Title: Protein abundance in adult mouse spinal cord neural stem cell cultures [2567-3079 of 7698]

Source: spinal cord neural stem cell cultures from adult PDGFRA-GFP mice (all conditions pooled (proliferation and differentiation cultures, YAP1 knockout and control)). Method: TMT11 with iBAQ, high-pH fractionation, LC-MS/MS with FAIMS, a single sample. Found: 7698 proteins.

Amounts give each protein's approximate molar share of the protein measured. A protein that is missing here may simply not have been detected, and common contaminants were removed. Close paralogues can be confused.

  Eri3 [Q8C460]; 22 ppm
  Pwp1 [Q99LL5]; 22 ppm
  Gclc [P97494]; 22 ppm
  Ahsa2 [Q8N9S3]; 22 ppm
  Mboat7 [Q8CHK3]; 22 ppm
  Nrf1 [Q9WU00]; 22 ppm
  Pgm2 [Q7TSV4]; 22 ppm
  Bloc1s6 [Q9R0C0]; 22 ppm
  Rmdn1 [Q9DCV4]; 22 ppm
  Lgalsl [Q8VED9]; 22 ppm
  Scrn1 [Q9CZC8]; 22 ppm
  Raf1 [Q99N57]; 22 ppm
  Taf10 [Q8K0H5]; 22 ppm
  Chp1 [P61022]; 22 ppm
  Rnf126 [Q91YL2]; 22 ppm
  Trmt6 [Q8CE96]; 22 ppm
  Gcsh [Q91WK5]; 22 ppm
  Tra2b [P62996]; 22 ppm
  Mrpl45 [Q9D0Q7]; 22 ppm
  Scyl1 [Q9EQC5]; 22 ppm
  Ubr4 [A2AN08]; 22 ppm
  Med22 [Q62276]; 22 ppm
  Hdhd5 [Q91WM2]; 21 ppm
  Lsamp [Q8BLK3]; 21 ppm
  Sugt1 [Q9CX34]; 21 ppm
  Elmod2 [Q8BGF6]; 21 ppm
  Bpnt2 [Q80V26]; 21 ppm
  Crmp1 [P97427]; 21 ppm
  Ufl1 [Q8CCJ3]; 21 ppm
  Surf6 [P70279]; 21 ppm
  Ctif [Q6PEE2]; 21 ppm
  Brk1 [Q91VR8]; 21 ppm
  Homer3 [Q99JP6]; 21 ppm
  Cdk17 [Q8K0D0]; 21 ppm
  Usp39 [Q3TIX9]; 21 ppm
  Plec [Q9QXS1]; 21 ppm
  Lsm7 [Q9CQQ8]; 21 ppm
  Pin4 [Q9CWW6]; 21 ppm
  Mtmr2 [Q9Z2D1]; 21 ppm
  Tmbim6 [Q9D2C7]; 21 ppm
  Ogfod3 [Q9D136]; 21 ppm
  Urod [P70697]; 21 ppm
  Uba6 [Q8C7R4]; 21 ppm
  Ppp2r5a [Q6PD03]; 21 ppm
  Pnn [O35691]; 21 ppm
  Napg [Q9CWZ7]; 21 ppm
  Mrpl19 [Q9D338]; 21 ppm
  Yy1 [Q00899]; 21 ppm
  Commd5 [Q8R395]; 21 ppm
  Jmjd6 [Q9ERI5]; 21 ppm
  Pank3 [Q8R2W9]; 21 ppm
  Brix1 [Q9DCA5]; 21 ppm
  Trappc5 [Q9CQA1]; 21 ppm
  Klhl26 [Q8BGY4]; 21 ppm
  Trp53rka [Q5U452]; 21 ppm
  Ppfia3 [P60469]; 21 ppm
  Tceal3/Tceal5 [Q8R0A5]; 21 ppm
  Tia1 [P52912]; 21 ppm
  Rnf2 [Q9CQJ4]; 21 ppm
  Mbd3 [Q9Z2D8]; 21 ppm
  Cops7b [Q8BV13]; 21 ppm
  Gpn1 [Q8VCE2]; 21 ppm
  Aaas [P58742]; 21 ppm
  Grsf1 [Q8C5Q4]; 21 ppm
  Ptdss2 [Q9Z1X2]; 21 ppm
  Pecr [Q99MZ7]; 21 ppm
  Utp15 [Q8C7V3]; 21 ppm
  Wdr54 [Q9R0D8]; 21 ppm
  Fn3krp [Q8K274]; 21 ppm
  Yars2 [Q8BYL4]; 21 ppm
  Ano10 [Q8BH79]; 21 ppm
  Elac2 [Q80Y81]; 21 ppm
  Ubxn4 [Q8VCH8]; 21 ppm
  Ranbp9 [P69566]; 21 ppm
  Dctd [Q8K2D6]; 21 ppm
  Mon2 [Q80TL7]; 21 ppm
  Ppp1r8 [Q8R3G1]; 21 ppm
  Uqcc5 [Q8C1Q6]; 21 ppm
  Ebna1bp2 [Q9D903]; 21 ppm
  Wdr5 [P61965]; 21 ppm
  Ndufb8 [Q9D6J5]; 21 ppm
  Mlf2 [Q99KX1]; 21 ppm
  Samhd1 [Q60710]; 21 ppm
  Cd151 [O35566]; 21 ppm
  Appl1 [Q8K3H0]; 21 ppm
  Arhgef26 [D3YYY8]; 21 ppm
  Cand2 [Q6ZQ73]; 21 ppm
  Sltm [Q8CH25]; 21 ppm
  Mrpl1 [Q99N96]; 21 ppm
  Acbd6 [Q9D061]; 20 ppm
  Ciapin1 [Q8WTY4]; 20 ppm
  Pdcl [Q9DBX2]; 20 ppm
  Cnot2 [Q8C5L3]; 20 ppm
  Sco1 [Q5SUC9]; 20 ppm
  Acy1 [Q99JW2]; 20 ppm
  Tmem176b [Q9R1Q6]; 20 ppm
  Nudcd1 [Q6PIP5]; 20 ppm
  Tmem19 [Q91W52]; 20 ppm
  Mrpl2 [Q9D773]; 20 ppm
  Jpt2 [Q6PGH2]; 20 ppm
  Ivns1abp [Q920Q8]; 20 ppm
  Olfm2 [Q8BM13]; 20 ppm
  Fchsd2 [Q3USJ8]; 20 ppm
  Nufip2 [Q5F2E7]; 20 ppm
  Cst3 [P21460]; 20 ppm
  Sorcs2 [Q9EPR5]; 20 ppm
  Dap [Q91XC8]; 20 ppm
  Cep170 [Q6A065]; 20 ppm
  Hnrnph3 [D3Z3N4]; 20 ppm
  Polr3h [Q9D2C6]; 20 ppm
  Ccdc12 [Q8R344]; 20 ppm
  Cdk11b [P24788]; 20 ppm
  Cpsf3 [Q9QXK7]; 20 ppm
  Dtnbp1 [Q91WZ8]; 20 ppm
  Bckdha [P50136]; 20 ppm
  Fcho2 [Q3UQN2]; 20 ppm
  Agps [Q8C0I1]; 20 ppm
  Alcam [Q61490]; 20 ppm
  Slc12a4 [Q9JIS8]; 20 ppm
  Ppp2cb [P62715]; 20 ppm
  Dnajc11 [Q5U458]; 20 ppm
  Cttnbp2nl [Q99LJ0]; 20 ppm
  Eif5b [Q05D44]; 20 ppm
  Hccs [P53702]; 20 ppm
  B2m [P01887]; 20 ppm
  Itgb8 [Q0VBD0]; 20 ppm
  Camlg [P49070]; 20 ppm
  Trappc4 [Q9ES56]; 20 ppm
  Cept1 [Q8BGS7]; 20 ppm
  Mccc1 [Q99MR8]; 20 ppm
  Med28 [Q920D3]; 20 ppm
  Apeh [Q8R146]; 20 ppm
  Chpt1 [Q8C025]; 20 ppm
  Isy1 [Q69ZQ2]; 20 ppm
  Gxylt1 [Q3UHH8]; 20 ppm
  Nup153 [E9Q3G8]; 20 ppm
  Pxn [Q8VI36]; 20 ppm
  Tm7sf2 [Q71KT5]; 20 ppm
  Rlbp1 [Q9Z275]; 20 ppm
  Ptgr2 [Q8VDQ1]; 20 ppm
  Peg10 [Q7TN75]; 20 ppm
  Flot1 [O08917]; 20 ppm
  Ddrgk1 [Q80WW9]; 20 ppm
  Mzt2 [Q9CQ25]; 20 ppm
  Ift22 [Q9DAI2]; 20 ppm
  Ttc23l [A6H6E9]; 20 ppm
  Akap8 [Q9DBR0]; 20 ppm
  Setd3 [Q91WC0]; 20 ppm
  Thumpd3 [P97770]; 20 ppm
  Maip1 [Q8BHE8]; 20 ppm
  Mrps33 [Q9D2R8]; 20 ppm
  Sec61a2 [Q9JLR1]; 20 ppm
  Mrps14 [Q9CR88]; 20 ppm
  Pros1 [Q08761]; 20 ppm
  Ppie [Q9QZH3]; 19 ppm
  Dhrs13 [Q5SS80]; 19 ppm
  Agpat4 [Q8K4X7]; 19 ppm
  Tex30 [Q3TUU5]; 19 ppm
  Cdkn2aip [Q8BI72]; 19 ppm
  Spg21 [Q9CQC8]; 19 ppm
  Prim1 [P20664]; 19 ppm
  Bicd2 [Q921C5]; 19 ppm
  Coro2b [Q8BH44]; 19 ppm
  Enpp5 [Q9EQG7]; 19 ppm
  Zfr [O88532]; 19 ppm
  Emc6 [Q9CQW0]; 19 ppm
  Dnal4 [Q9DCM4]; 19 ppm
  Lman2l [P59481]; 19 ppm
  Kct2 [Q8K201]; 19 ppm
  Fmo1 [P50285]; 19 ppm
  Mark3 [Q03141]; 19 ppm
  Arhgef7 [Q9ES28]; 19 ppm
  Q9D937 Uncharacterized protein C11orf98 homolog; 19 ppm
  Actr10 [Q9QZB7]; 19 ppm
  Thoc6 [Q5U4D9]; 19 ppm
  Nhlrc2 [Q8BZW8]; 19 ppm
  Tbcd [Q8BYA0]; 19 ppm
  Gosr2 [O35166]; 19 ppm
  Gas1 [Q01721]; 19 ppm
  Trip13 [Q3UA06]; 19 ppm
  Dpf2 [Q61103]; 19 ppm
  Lsm14a [Q8K2F8]; 19 ppm
  Cryzl1 [Q921W4]; 19 ppm
  Hmgcr [Q01237]; 19 ppm
  Strn4 [P58404]; 19 ppm
  Ak6 [Q8VCP8]; 19 ppm
  Plcb3 [P51432]; 19 ppm
  Pdk2 [Q9JK42]; 19 ppm
  Lamtor4 [Q8CF66]; 19 ppm
  Uhrf1 [Q8VDF2]; 19 ppm
  Znf24 [Q91VN1]; 19 ppm
  Nup98 [Q6PFD9]; 19 ppm
  Chordc1 [Q9D1P4]; 19 ppm
  Ndufb7 [Q9CR61]; 19 ppm
  Atraid [Q6PGD0]; 19 ppm
  Ctsh [P49935]; 19 ppm
  Rraga/Rragb [Q80X95]; 19 ppm
  Fahd1 [Q8R0F8]; 19 ppm
  Mrps18b [Q99N84]; 19 ppm
  Ftsj1 [Q8CBC7]; 19 ppm
  Vac14 [Q80WQ2]; 19 ppm
  Dglucy [Q8BH86]; 19 ppm
  Phc2 [Q9QWH1]; 19 ppm
  Dnajc13 [D4AFX7]; 19 ppm
  Mrpl20 [Q9CQL4]; 19 ppm
  Mpzl1 [Q3TEW6]; 19 ppm
  Fip1l1 [Q9D824]; 19 ppm
  Frg1 [P97376]; 19 ppm
  Ubl5 [Q9EPV8]; 19 ppm
  Tm2d2 [Q8R0I4]; 19 ppm
  Erlin1 [Q91X78]; 19 ppm
  Cers5 [Q9D6K9]; 19 ppm
  Dimt1 [Q9D0D4]; 19 ppm
  Lpin1 [Q91ZP3]; 19 ppm
  Thoc1 [Q8R3N6]; 19 ppm
  Ttll12 [Q3UDE2]; 19 ppm
  Rdh5 [O55240]; 19 ppm
  G6pc3 [Q6NSQ9]; 19 ppm
  Rpa3 [Q9CQ71]; 19 ppm
  Mospd2 [Q9CWP6]; 19 ppm
  Gys1 [Q9Z1E4]; 19 ppm
  Pop4 [Q9CR08]; 19 ppm
  Nsmce1 [Q9D720]; 19 ppm
  Rab6b [P61294]; 19 ppm
  Mif4gd [Q3UBZ5]; 19 ppm
  Macf1 [Q9QXZ0]; 19 ppm
  Ttyh3 [Q6P5F7]; 19 ppm
  Cdr2l [A2A6T1]; 19 ppm
  Ppp1r18 [Q8BQ30]; 19 ppm
  Pitpnc1 [Q8K4R4]; 19 ppm
  Slc5a3 [Q9JKZ2]; 19 ppm
  Mrps9 [Q9D7N3]; 19 ppm
  Dnajc24 [Q91ZF0]; 19 ppm
  Phka1 [P18826]; 18 ppm
  Tm9sf2 [P58021]; 18 ppm
  Mcu [Q3UMR5]; 18 ppm
  Atp8a1 [P70704]; 18 ppm
  Zdhhc21 [Q9D270]; 18 ppm
  Znf143 [O70230]; 18 ppm
  Cdh13 [Q9WTR5]; 18 ppm
  Tigar [Q8BZA9]; 18 ppm
  Nup85 [Q8R480]; 18 ppm
  Birc6 [O88738]; 18 ppm
  Hspa4l [P48722]; 18 ppm
  Med17 [Q8VCD5]; 18 ppm
  Nrxn1 [Q9CS84]; 18 ppm
  Ythdf2 [Q91YT7]; 18 ppm
  Ncbp1 [Q3UYV9]; 18 ppm
  Nat10 [Q8K224]; 18 ppm
  Pigs [Q6PD26]; 18 ppm
  Dpp7 [Q9ET22]; 18 ppm
  Atp13a1 [Q9EPE9]; 18 ppm
  Mettl21A [Q9CQL0]; 18 ppm
  Mras [O08989]; 18 ppm
  Nova2 [A0A1W2P872]; 18 ppm
  Epb41 [P48193]; 18 ppm
  Mrpl49 [Q9CQ40]; 18 ppm
  Slc6a1 [P31648]; 18 ppm
  Gabpa [Q00422]; 18 ppm
  St8sia1 [Q64687]; 18 ppm
  FPPCON_XP_001252647; 18 ppm
  Abhd6 [Q8R2Y0]; 18 ppm
  Ndufaf4 [Q9D1H6]; 18 ppm
  Colgalt2 [Q6NVG7]; 18 ppm
  Mfsd10 [Q9D2V8]; 18 ppm
  Dnase2 [P56542]; 18 ppm
  Pten [O08586]; 18 ppm
  Abcb6 [Q9DC29]; 18 ppm
  Guf1 [Q8C3X4]; 18 ppm
  Paip1 [Q8VE62]; 18 ppm
  Mrpl57 [Q9CQF8]; 18 ppm
  Impact [O55091]; 18 ppm
  Clcn6 [O35454]; 18 ppm
  Rnmt [Q9D0L8]; 18 ppm
  Isoc1 [Q91V64]; 18 ppm
  Hint3 [Q9CPS6]; 18 ppm
  Dlg1 [Q811D0]; 18 ppm
  Zmat2 [Q9CPW7]; 18 ppm
  Chl1 [P70232]; 18 ppm
  Gipc1 [Q9Z0G0]; 18 ppm
  Fanci [Q8K368]; 18 ppm
  Ppp2r5c [Q60996]; 18 ppm
  Nt5c3a [Q9D020]; 18 ppm
  Pdrg1 [P59048]; 18 ppm
  Mpped2 [Q9CZJ0]; 18 ppm
  Phkb [Q7TSH2]; 18 ppm
  Ctr9 [Q62018]; 18 ppm
  Fntb [Q8K2I1]; 18 ppm
  Tmem9b [Q9JJR8]; 18 ppm
  Atp6v1f [Q9D1K2]; 18 ppm
  Nup35 [Q8R4R6]; 18 ppm
  Parn [Q8VDG3]; 18 ppm
  Arih1 [Q9Z1K5]; 18 ppm
  Clpb [Q60649]; 18 ppm
  Acbd5 [Q5XG73]; 18 ppm
  Osbpl9 [A2A8Z1]; 18 ppm
  Irf3 [P70671]; 18 ppm
  Dennd10 [Q9D8N2]; 18 ppm
  Dnajb12 [Q9QYI4]; 18 ppm
  Exosc5 [Q9CRA8]; 18 ppm
  Znf260 [Q62513]; 18 ppm
  Tmem35a [Q9D328]; 18 ppm
  Nek9 [Q8K1R7]; 18 ppm
  Cers1 [P27545]; 18 ppm
  Coq9 [Q8K1Z0]; 18 ppm
  Kpna6 [O35345]; 17 ppm
  Mrps30 [Q9D0G0]; 17 ppm
  Hydin [Q80W93]; 17 ppm
  Fbxo22 [Q78JE5]; 17 ppm
  Nol9 [Q3TZX8]; 17 ppm
  Ostc [Q78XF5]; 17 ppm
  Gnpat [P98192]; 17 ppm
  P10404 MLV-related proviral Env polyprotein; 17 ppm
  Cript [O70333]; 17 ppm
  Polr2b [Q8CFI7]; 17 ppm
  Mapkapk2 [P49138]; 17 ppm
  Ap3s1 [Q9DCR2]; 17 ppm
  Mrpl50 [Q8VDT9]; 17 ppm
  Cpsf1 [Q9EPU4]; 17 ppm
  Tox4 [Q8BU11]; 17 ppm
  Noc4l [Q8BHY2]; 17 ppm
  Sec23b [Q9D662]; 17 ppm
  Eml4 [Q3UMY5]; 17 ppm
  Pno1 [Q9CPS7]; 17 ppm
  Pum1 [Q80U78]; 17 ppm
  Nxt2 [Q3UNA4]; 17 ppm
  Papola [Q61183]; 17 ppm
  Mrps25 [Q9D125]; 17 ppm
  Psrc1 [Q9D0P7]; 17 ppm
  Pou3f4 [P62515]; 17 ppm
  Polb [Q8K409]; 17 ppm
  Gopc [Q8BH60]; 17 ppm
  Rhoq [Q8R527]; 17 ppm
  Pus1 [Q9WU56]; 17 ppm
  Crtap [Q9CYD3]; 17 ppm
  Mtcl2 [E1U8D0]; 17 ppm
  Kcnab2 [P62482]; 17 ppm
  Cluap1 [Q8R3P7]; 17 ppm
  Pxmp2 [P42925]; 17 ppm
  Gatad2a [Q8CHY6]; 17 ppm
  Nae1 [Q8VBW6]; 17 ppm
  Gtf3c4 [Q8BMQ2]; 17 ppm
  FAM120A [Q6A0A9]; 17 ppm
  Rabep2 [Q91WG2]; 17 ppm
  Supt16h [Q920B9]; 17 ppm
  Ptrh2 [Q8R2Y8]; 17 ppm
  Orc4 [O88708]; 17 ppm
  Coasy [Q9DBL7]; 17 ppm
  Ptp4a2 [O70274]; 17 ppm
  Dtna [Q9D2N4]; 17 ppm
  Bcl10 [Q9Z0H7]; 17 ppm
  Cda [P56389]; 17 ppm
  Tapt1 [Q4VBD2]; 17 ppm
  Slc14a1 [Q8VHL0]; 17 ppm
  Ndc1 [Q8VCB1]; 17 ppm
  Afdn [Q9QZQ1]; 17 ppm
  Gmppa [Q922H4]; 17 ppm
  Fyttd1 [Q91Z49]; 17 ppm
  Ddx50 [Q99MJ9]; 17 ppm
  Tmem106b [Q80X71]; 17 ppm
  Kctd5 [Q8VC57]; 17 ppm
  Cbr4 [Q91VT4]; 17 ppm
  Ccdc90b [Q8C3X2]; 17 ppm
  Huwe1 [Q7TMY8]; 17 ppm
  Lzic [Q8K3C3]; 17 ppm
  Smap2 [Q7TN29]; 17 ppm
  Cask [O70589]; 17 ppm
  Ddx47 [Q9CWX9]; 17 ppm
  Nab2 [Q61127]; 17 ppm
  Pnkp [Q9JLV6]; 17 ppm
  Kctd21 [Q3URF8]; 17 ppm
  Extl2 [Q9ES89]; 17 ppm
  Eps15 [P42567]; 17 ppm
  Ppp4r2 [Q0VGB7]; 17 ppm
  Ppcs [Q8VDG5]; 17 ppm
  Sp2 [Q9D2H6]; 17 ppm
  Mcee [Q9D1I5]; 16 ppm
  Poldip3 [Q8BG81]; 16 ppm
  Mrpl38 [Q8K2M0]; 16 ppm
  Fam89b [Q9QUI1]; 16 ppm
  Htatsf1 [Q8BGC0]; 16 ppm
  Fut11 [Q8BHC9]; 16 ppm
  Srp19 [Q9D7A6]; 16 ppm
  Usp47 [Q8BY87]; 16 ppm
  Plgrkt [Q9D3P8]; 16 ppm
  Abhd12 [Q99LR1]; 16 ppm
  Tcaf1 [Q8BNE1]; 16 ppm
  Pip4k2a [O70172]; 16 ppm
  Amacr [O09174]; 16 ppm
  Trappc12 [Q8K2L8]; 16 ppm
  Ptpn9 [O35239]; 16 ppm
  Cp [Q61147]; 16 ppm
  Edil3 [O35474]; 16 ppm
  Nudt9 [Q8BVU5]; 16 ppm
  Cuta [Q9CQ89]; 16 ppm
  Eipr1 [Q8K0G5]; 16 ppm
  Tollip [Q9QZ06]; 16 ppm
  Arhgap12 [Q8C0D4]; 16 ppm
  Anapc5 [Q8BTZ4]; 16 ppm
  Med4 [Q9CQA5]; 16 ppm
  Bag5 [Q8CI32]; 16 ppm
  Mcat [Q8R3F5]; 16 ppm
  Emp2 [O88662]; 16 ppm
  Ubap2 [Q91VX2]; 16 ppm
  Chm [Q9QXG2]; 16 ppm
  Synj2bp [Q9D6K5]; 16 ppm
  Nudcd3 [Q8R1N4]; 16 ppm
  Qsox2 [Q3TMX7]; 16 ppm
  Son [Q9QX47]; 16 ppm
  Nup214 [Q80U93]; 16 ppm
  Strbp [Q91WM1]; 16 ppm
  Clic5 [Q8BXK9]; 16 ppm
  Lars2 [Q8VDC0]; 16 ppm
  Carmil1 [Q6EDY6]; 16 ppm
  Vasn [Q9CZT5]; 16 ppm
  Mrps35 [Q8BJZ4]; 16 ppm
  Isca2 [Q9DCB8]; 16 ppm
  Copz1 [P61924]; 16 ppm
  Mau2 [Q9D2X5]; 16 ppm
  Dhx29 [Q6PGC1]; 16 ppm
  Sp1 [O89090]; 16 ppm
  Coq7 [P97478]; 16 ppm
  Cobll1 [Q3UMF0]; 16 ppm
  Smpd1 [Q04519]; 16 ppm
  Pum3 [Q8BKS9]; 16 ppm
  Gbf1 [Q6DFZ1]; 16 ppm
  Ano6 [Q6P9J9]; 16 ppm
  Ubxn7 [Q6P5G6]; 16 ppm
  Aup1 [P70295]; 16 ppm
  Kif1a [P33173]; 16 ppm
  Ric8a [Q3TIR3]; 16 ppm
  Mpv17l2 [Q8VIK2]; 16 ppm
  Lsm1 [Q8VC85]; 16 ppm
  Eif4e2 [Q8BMB3]; 16 ppm
  Add2 [Q9QYB8]; 16 ppm
  Rnf114 [Q9ET26]; 16 ppm
  Nomo1 [Q6GQT9]; 16 ppm
  Uqcc2 [Q9CQY6]; 16 ppm
  Osbp [Q3B7Z2]; 16 ppm
  Gemin5 [Q8BX17]; 16 ppm
  Mrps23 [Q8VE22]; 16 ppm
  Abhd17b [Q7M759]; 16 ppm
  Chst7 [Q9EP78]; 16 ppm
  Septin5 [Q9Z2Q6]; 16 ppm
  Trip12 [G5E870]; 16 ppm
  Prpf4 [Q9DAW6]; 16 ppm
  Spryd4 [Q91WK1]; 16 ppm
  Sugp1 [Q8CH02]; 16 ppm
  Q3U6N9 UPF0488 protein C8orf33 homolog; 16 ppm
  Txndc9 [Q9CQ79]; 16 ppm
  Ccdc22 [Q9JIG7]; 16 ppm
  Rbm5 [Q91YE7]; 16 ppm
  Chac2 [Q9CQG1]; 16 ppm
  Usp4 [P35123]; 16 ppm
  Lamb1 [P02469]; 15 ppm
  Bag3 [Q9JLV1]; 15 ppm
  Itpkb [B2RXC2]; 15 ppm
  Mrps15 [Q9DC71]; 15 ppm
  Pgghg [Q8BP56]; 15 ppm
  Pald1 [P70261]; 15 ppm
  Prpf38a [Q4FK66]; 15 ppm
  Dip2b [Q3UH60]; 15 ppm
  Slc30a1 [Q60738]; 15 ppm
  Gkap1 [Q9JMB0]; 15 ppm
  Sfr1 [Q8BP27]; 15 ppm
  Thoc2 [B1AZI6]; 15 ppm
  Mtss2 [Q6P9S0]; 15 ppm
  Smap1 [Q91VZ6]; 15 ppm
  Shoc2 [O88520]; 15 ppm
  Prpf38b [Q80SY5]; 15 ppm
  Prxl2a [Q9CYH2]; 15 ppm
  Morc2a [Q69ZX6]; 15 ppm
  Anapc4 [Q91W96]; 15 ppm
  Tacc1 [Q6Y685]; 15 ppm
  Crcp [O35427]; 15 ppm
  Upf3b [Q3ULL6]; 15 ppm
  Nat8f1/Nat8b-ps [Q9JIZ0]; 15 ppm
  Trim9 [Q8C7M3]; 15 ppm
  Xrcc1 [Q60596]; 15 ppm
  Parl [Q5XJY4]; 15 ppm
  Commd9 [Q8K2Q0]; 15 ppm
  Ankrd17 [Q99NH0]; 15 ppm
  Eea1 [Q8BL66]; 15 ppm
  Mboat2 [Q8R3I2]; 15 ppm
  Plcd1 [Q8R3B1]; 15 ppm
  Coq5 [Q9CXI0]; 15 ppm
  Aak1 [Q3UHJ0]; 15 ppm
  Ppp1r1b [Q60829]; 15 ppm
  Cetn2 [Q9R1K9]; 15 ppm
  Cmas [Q99KK2]; 15 ppm
  Smad2 [Q62432]; 15 ppm
  Sh3gl2 [Q62420]; 15 ppm
  Irgq [Q8VIM9]; 15 ppm
  Yipf1 [Q91VU1]; 15 ppm
  Rpl7l1 [Q9D8M4]; 15 ppm
  Use1 [Q9CQ56]; 15 ppm
  Polr2a [P08775]; 15 ppm
  Xrcc5 [P27641]; 15 ppm
  Utp11 [Q9CZJ1]; 15 ppm
  Smim8 [Q9CQQ0]; 15 ppm
  Dync1i2 [O88487]; 15 ppm
  Bcas2 [Q9D287]; 15 ppm
  Mavs [Q8VCF0]; 15 ppm
  Ppox [P51175]; 15 ppm
  Nup160 [Q9Z0W3]; 15 ppm
  Exosc4 [Q921I9]; 15 ppm
  Wars2 [Q9CYK1]; 15 ppm
  Tmem186 [Q9CR76]; 15 ppm
  Ccdc50 [Q810U5]; 15 ppm
  Eef2k [O08796]; 15 ppm
  Retreg2 [Q6NS82]; 15 ppm
  Pdxp [P60487]; 15 ppm
  Rsrc2 [A2RTL5]; 15 ppm